## Gallus gallus TMED5 GOLD domain-containing protein

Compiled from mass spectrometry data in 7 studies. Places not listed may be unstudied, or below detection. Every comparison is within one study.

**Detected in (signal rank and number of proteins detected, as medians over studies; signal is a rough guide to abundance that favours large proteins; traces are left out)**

* midbrain; no. 760 of 5800 (1 study)
* chondrogenic micromass culture; no. 1200 of 5900 (1 study)
* liver; no. 1400 of 5300 (1 study)
* brain; no. 1500 of 6300 (1 study)
* DT40 cells; no. 1900 of 5100 (2 studies, 1600 to 2200)

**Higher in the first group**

* chondrogenic micromass cultures from chicken embryonic limb bud chondroprogenitor cells | day 15 vs day 1 of chondrogenic culture | 2.1x (n=3)

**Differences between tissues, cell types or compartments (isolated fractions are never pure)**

* Gallus gallus embryo cells | migrasomes (collagen) vs cell body | 4.3x higher (n=3)